## Aco1 (Cytoplasmic aconitate hydratase), Mus musculus (entries 1 to 230 of 461)

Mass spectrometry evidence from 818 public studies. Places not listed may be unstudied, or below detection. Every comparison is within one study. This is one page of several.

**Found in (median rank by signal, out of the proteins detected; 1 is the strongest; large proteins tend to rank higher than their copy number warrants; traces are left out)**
granulosa cells; no. 140 of 3200 (1 study)
alveolar type 2 cells; no. 170 of 3700 (1 study)
kidney; no. 200 of 4600 (29 studies, middle half 120 to 280)
kidney tubules; no. 250 of 6100 (2 studies, 240 to 270)
liver; no. 220 of 4300 (95 studies, middle half 120 to 330)
kidney (Mus musculus with Mouse kidney parvovirus); no. 160 of 2100 (1 study)
distal colon; no. 270 of 6000 (1 study)
proximal colon; no. 300 of 5900 (1 study)
small intestine; no. 330 of 5200 (3 studies, 240 to 710)
epididymal white adipose tissue; no. 330 of 4600 (4 studies, 220 to 900)
hepatocytes; no. 320 of 3900 (5 studies, 190 to 1700)
nucleus pulposus; no. 330 of 4300 (1 study)
adipose tissue; no. 410 of 6500 (1 study)
subcutaneous white adipose tissue; no. 400 of 6100 (3 studies, 380 to 990)
jejunum; no. 350 of 4500 (4 studies, 54 to 500)
gonadal adipose tissue; no. 410 of 6400 (1 study)
forebrain; no. 460 of 7600 (1 study)
late 1-cell embryo; no. 400 of 5200 (2 studies)
sperm; no. 360 of 4200 (3 studies, 360 to 1600)
N9 microglia; no. 440 of 6300 (1 study)
late 2-cell embryo; no. 420 of 5200 (2 studies, 400 to 430)
subcutaneous adipose tissue; no. 460 of 6200 (2 studies, 450 to 470)
colon (Mus musculus with Citrobacter rodentium); no. 400 of 4700 (1 study)
glomeruli; no. 580 of 9700 (1 study)
kidney cortex; no. 260 of 1800 (1 study)
MH22a cells; no. 490 of 6300 (1 study)
cecum; no. 400 of 4200 (1 study)
muscle; no. 370 of 3500 (3 studies, 340 to 490)
large intestine; no. 540 of 7300 (1 study)
brown adipose tissue; no. 400 of 3800 (12 studies, middle half 300 to 530)
liver endothelial cells; no. 420 of 4100 (1 study)
thalamus; no. 610 of 8800 (1 study)
back skin; no. 400 of 3600 (1 study)
neocortex; no. 480 of 5100 (1 study)
MII oocytes; no. 420 of 3800 (4 studies, 360 to 510)
embryo head; no. 600 of 7400 (1 study)
heart infarct border zone; no. 380 of 2900 (1 study)
B16 cells; no. 540 of 5600 (1 study)
spinal cord neural stem cells; no. 530 of 5400 (1 study)
anterior presomitic mesoderm; no. 630 of 7500 (1 study)
reticulocytes; no. 330 of 2000 (1 study)
liver sinusoidal endothelial cells; no. 600 of 6500 (1 study)
somites; no. 640 of 7500 (1 study)
submandibular gland; no. 460 of 3900 (1 study)
visceral adipose tissue; no. 600 of 6300 (2 studies, 550 to 660)
preosteoclasts; no. 570 of 5600 (1 study)
cortical astrocytes; no. 620 of 6500 (1 study)
posterior presomitic mesoderm; no. 660 of 7400 (1 study)
intestinal organoids; no. 520 of 4600 (3 studies, 520 to 620)
glomerulus; no. 500 of 4200 (5 studies, 220 to 1700)
primary hepatocytes; no. 540 of 4900 (2 studies, 230 to 860)
sublingual gland; no. 490 of 3900 (1 study)
lymph node T cells; no. 660 of 7000 (1 study)
LLC cells; no. 580 of 5500 (1 study)
ovary; no. 650 of 6900 (2 studies, 370 to 940)
forepaw; no. 470 of 3500 (1 study)
colon; no. 470 of 3400 (11 studies, middle half 440 to 580)
embryonic cerebral cortex; no. 630 of 6200 (2 studies, 620 to 640)
pancreas; no. 560 of 4800 (4 studies, 270 to 740)
alveolar macrophages; no. 520 of 4000 (1 study)
spermatogonia; no. 630 of 5900 (2 studies, 510 to 750)
full-grown oocytes; no. 480 of 3200 (2 studies, 450 to 520)
corpus callosum; no. 610 of 5100 (2 studies, 560 to 660)
lung fibroblasts; no. 720 of 7100 (1 study)
lung tumor; no. 600 of 5000 (2 studies, 590 to 620)
hippocampal slice culture; no. 360 of 1800 (1 study)
intestine; no. 670 of 6000 (4 studies, 140 to 1700)
type II pneumocytes; no. 350 of 1600 (1 study)
germinal vesicle oocytes; no. 530 of 3800 (2 studies, 510 to 550)
iKras PDAC cells; no. 620 of 5100 (1 study)
cortical cultures (Mus musculus with Human alphaherpesvirus 1); no. 570 of 4100 (1 study)
embryo; no. 660 of 5400 (2 studies, 430 to 890)
urine; no. 410 of 2000 (1 study)
stomach; no. 830 of 7700 (3 studies, 730 to 870)
astrocytes; no. 790 of 6800 (2 studies, 390 to 1200)
retinal progenitor cells; no. 660 of 4700 (1 study)
CGR8 cells; no. 750 of 6000 (1 study)
right atrium; no. 720 of 5500 (2 studies, 510 to 940)
Paneth cells (Mus musculus with Salmonella enterica); no. 670 of 4600 (1 study)
cortex; no. 640 of 4200 (3 studies, 630 to 1400)
oocytes; no. 440 of 2000 (9 studies, middle half 320 to 600)
peripheral nerve; no. 540 of 2900 (1 study)
cortical thymic epithelial cells; no. 550 of 2900 (1 study)
4-cell embryo; no. 420 of 1700 (4 studies, 120 to 690)
left atrium; no. 750 of 5300 (2 studies, 480 to 1000)
ileum; no. 410 of 1600 (3 studies, 260 to 460)
rectus femoris muscle; no. 540 of 2700 (1 study)
spleen; no. 830 of 6300 (12 studies, middle half 570 to 1400)
testis; no. 780 of 5500 (8 studies, middle half 660 to 870)
diaphragm; no. 830 of 6100 (1 study)
Paneth cells; no. 730 of 4600 (1 study)
Hoxb8-FL cells; no. 550 of 2600 (1 study)
head; no. 820 of 5800 (1 study)
gonadal white adipocytes; no. 950 of 7600 (1 study)
peritoneal mast cells; no. 760 of 4700 (1 study)
1-cell embryo; no. 500 of 2000 (2 studies, 460 to 540)
kidney glomerulus; no. 1000 of 8800 (1 study)
cortical cultures; no. 730 of 4200 (1 study)
gonadal white adipose tissue; no. 370 of 1000 (1 study)
aorta; no. 680 of 3600 (5 studies, 620 to 1200)
blood plasma (Mus musculus with Candida albicans); no. 240 of 450 (1 study)
morula; no. 560 of 2400 (4 studies, 110 to 1500)
thoracic aorta; no. 760 of 4400 (2 studies, 450 to 1100)
spleen B cells; no. 890 of 5900 (2 studies, 360 to 1400)
neural retina; no. 920 of 6200 (2 studies, 850 to 990)
prefrontal cortex; no. 880 of 5600 (4 studies, 370 to 1200)
midbrain; no. 840 of 5100 (1 study)
metaphase II oocytes; no. 480 of 1600 (1 study)
heart; no. 720 of 3700 (32 studies, middle half 510 to 1000)
cardiomyocytes; no. 510 of 1800 (3 studies, 500 to 550)
neural stem cells; no. 710 of 3600 (4 studies, 550 to 1200)
lung; no. 910 of 5700 (19 studies, middle half 730 to 1200)
ML-1 cells; no. 1000 of 7000 (1 study)
8-cell embryo; no. 530 of 1900 (4 studies, 110 to 730)
BV-2 cells; no. 940 of 6000 (5 studies, 730 to 2600)
neural progenitor cells; no. 830 of 4600 (2 studies, 500 to 1200)
fibroblasts; no. 970 of 6400 (2 studies, 920 to 1000)
pancreatic islets; no. 940 of 5900 (5 studies, 710 to 1700)
small intestine epithelium; no. 810 of 4200 (2 studies, 570 to 1000)
intestinal juice; no. 240 of 360 (1 study)
thymus; no. 1100 of 7800 (3 studies, 700 to 1400)
abscess interface (Mus musculus with Staphylococcus aureus); no. 590 of 2200 (1 study)
heart left ventricle; no. 680 of 2900 (7 studies, 280 to 770)
2-cell embryo; no. 550 of 1800 (2 studies, 470 to 620)
striatum; no. 910 of 5100 (9 studies, middle half 880 to 1200)
preCFU-E bone marrow progenitors; no. 860 of 4400 (1 study)
naive CD4+ T cells; no. 760 of 3500 (4 studies, 430 to 1300)
lacrimal gland; no. 490 of 1500 (1 study)
LM3 cells; no. 980 of 5800 (1 study)
B16-F10 cells; no. 1100 of 7400 (1 study)
cortico-hippocampal neurons; no. 800 of 3800 (1 study)
pancreatic epithelial cells; no. 960 of 5400 (1 study)
T cells; no. 1000 of 6100 (3 studies, 690 to 1900)
Th17 cells; no. 880 of 4600 (2 studies, 870 to 900)
C2C12 myotubes; no. 800 of 3700 (4 studies, 320 to 2400)
NSC-34 cells; no. 1000 of 6300 (1 study)
C2C12 myoblasts; no. 550 of 1700 (1 study)
activated CD4+ T cells; no. 910 of 4600 (2 studies, 870 to 950)
Hepa 1-6 cells; no. 1100 of 6100 (2 studies, 610 to 1500)
B cells; no. 1100 of 6000 (3 studies, 590 to 1700)
skeletal muscle; no. 800 of 3200 (14 studies, middle half 570 to 1000)
E0771 cells; no. 1100 of 6000 (1 study)
left ventricle; no. 960 of 4700 (6 studies, 460 to 1200)
mast cells; no. 1100 of 6600 (1 study)
sciatic nerve; no. 1000 of 5500 (6 studies, 230 to 1500)
cochlea; no. 500 of 1300 (1 study)
ventral tegmental area; no. 800 of 3200 (1 study)
peritoneal macrophages; no. 1200 of 6800 (1 study)
spinal cord stem cell cultures; no. 1000 of 4900 (1 study)
ear dermis; no. 640 of 2000 (1 study)
blood progenitor cells; no. 1300 of 8300 (1 study)
preMegE bone marrow progenitors; no. 940 of 4200 (1 study)
activated B cells; no. 1300 of 7800 (2 studies, 1100 to 1400)
ileum (Mus musculus with Schistosoma mansoni); no. 470 of 1100 (1 study)
activated splenocytes; no. 1000 of 5000 (1 study)
Th2 cells; no. 1200 of 7200 (2 studies, 990 to 1500)
paw skin; no. 1200 of 6900 (2 studies, 950 to 1500)
spinal cord macrophages; no. 1300 of 8400 (1 study)
cerebral cortex; no. 990 of 4500 (15 studies, middle half 790 to 1200)
quadriceps muscle; no. 830 of 3100 (3 studies, 790 to 1200)
nucleus accumbens; no. 1100 of 5400 (1 study)
skin fibroblasts; no. 1100 of 5400 (1 study)
microglia; no. 1200 of 6000 (9 studies, middle half 850 to 1500)
C2C12 cells; no. 1200 of 6100 (2 studies)
kidney abscess (Mus musculus with Staphylococcus aureus); no. 700 of 2100 (1 study)
mini-oocytes; no. 1200 of 6000 (1 study)
right ventricle; no. 1100 of 4800 (4 studies, 470 to 1200)
osteoclasts; no. 900 of 3400 (1 study)
intestinal epithelial cells; no. 1300 of 7300 (1 study)
MutuDC cells; no. 1200 of 6400 (1 study)
brainstem; no. 1100 of 5000 (2 studies, 820 to 1400)
retina; no. 870 of 3100 (15 studies, middle half 770 to 1100)
AML cells; no. 1200 of 5600 (1 study)
back skin dermis; no. 680 of 1900 (1 study)
lung adenocarcinoma cells; no. 1200 of 5500 (1 study)
brain; no. 1000 of 4400 (45 studies, middle half 720 to 1300)
cancer-associated fibroblasts; no. 1200 of 5500 (1 study)
olfactory bulb; no. 960 of 3600 (3 studies, 620 to 1100)
soleus muscle; no. 1000 of 4200 (7 studies, 98 to 1200)
mesangial cells; no. 960 of 3500 (1 study)
lens; no. 900 of 3100 (2 studies, 780 to 1000)
tendon; no. 890 of 3000 (2 studies, 740 to 1000)
neuroblastoma tumor; no. 1500 of 8200 (2 studies, 1000 to 2000)
peritoneal exudate cells; no. 1100 of 4700 (1 study)
CD4+ T cells; no. 1400 of 7100 (7 studies, 960 to 2400)
cerebellum; no. 990 of 3600 (11 studies, middle half 830 to 1300)
gastruloids; no. 1200 of 5000 (1 study)
blood myeloid cells; no. 1300 of 6000 (1 study)
spinal cord; no. 950 of 3300 (5 studies, 680 to 1700)
synovial fluid; no. 740 of 2000 (1 study)
hepatocellular carcinoma tumor; no. 550 of 1100 (1 study)
hippocampus; no. 1100 of 4300 (41 studies, middle half 770 to 1400)
dorsal root ganglion macrophages; no. 730 of 1900 (1 study)
skin; no. 870 of 2600 (4 studies, 350 to 1300)
RAW264.7 cells; no. 1200 of 4900 (5 studies, 570 to 2400)
γδT17 cells; no. 1300 of 6100 (1 study)
muscle-tendon junction; no. 1000 of 3400 (1 study)
saliva; no. 910 of 2700 (1 study)
MEF cells; no. 1300 of 5100 (1 study)
immortalized macrophages; no. 1000 of 3400 (2 studies, 1000 to 1100)
triceps brachii muscle; no. 800 of 2000 (1 study)
cultured microglia; no. 1500 of 7000 (1 study)
hypothalamus; no. 1100 of 3900 (9 studies, middle half 1100 to 1200)
tail tendon; no. 890 of 2300 (1 study)
brain endothelial cells; no. 1200 of 4300 (5 studies, 700 to 1400)
lineage-negative bone marrow cells; no. 1200 of 4000 (1 study)
dorsal root ganglion; no. 1600 of 7900 (3 studies, 1200 to 2200)
spleen T cells; no. 1100 of 3300 (1 study)
colon epithelial cells; no. 1300 of 4700 (5 studies, 520 to 1900)
MIN6 cells; no. 1400 of 5600 (2 studies, 1300 to 1500)
cornea; no. 630 of 1100 (1 study)
colonic mucus; no. 740 of 1500 (1 study)
blastocyst; no. 1300 of 4300 (4 studies, 880 to 2500)
NCU10K cells; no. 1200 of 3600 (1 study)
bone marrow-derived macrophages; no. 1400 of 5100 (11 studies, middle half 1300 to 1500)
gastrocnemius muscle; no. 1100 of 3100 (6 studies, 740 to 1500)
IMG microglial cells; no. 1700 of 7700 (2 studies, 1600 to 1800)
natural killer cells; no. 1300 of 4600 (2 studies, 1300 to 1400)
Pfa1 cells; no. 1300 of 4100 (1 study)
Y1 cells; no. 1200 of 3400 (1 study)
Hoxb8-derived macrophages; no. 1400 of 5100 (2 studies, 1400 to 1500)
hepatoma cells; no. 1900 of 8600 (1 study)
splenic red pulp macrophages; no. 1600 of 6400 (1 study)
lens fiber cells; no. 970 of 2300 (1 study)
inhibitory forebrain neurons; no. 1200 of 3800 (1 study)
Hoxb8 progenitor cells; no. 1400 of 4800 (1 study)
embryonic fibroblasts; no. 1500 of 5500 (23 studies, middle half 830 to 2200)
pancreatic cancer organoids; no. 1500 of 5100 (1 study)
cardiac outflow tract; no. 1600 of 6200 (1 study)
aortic root; no. 1000 of 2400 (1 study)